# CNAG_05462 – cytochrome-b5 reductase in Cryptococcus neoformans

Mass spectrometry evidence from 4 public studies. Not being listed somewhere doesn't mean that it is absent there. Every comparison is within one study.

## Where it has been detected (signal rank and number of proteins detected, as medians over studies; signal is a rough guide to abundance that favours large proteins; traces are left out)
cultured cells	#210 of 2700 (3 studies, 200 to 240)

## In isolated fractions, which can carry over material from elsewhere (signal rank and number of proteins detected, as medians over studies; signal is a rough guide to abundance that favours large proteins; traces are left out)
cultured cells, cytoplasm	#100 of 820 (1 study)

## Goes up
DMEM at 37°C and 5% CO2 vs YPD at 30°C, wild type — Cryptococcus neoformans KN99 cells — 2.1-fold (n=4)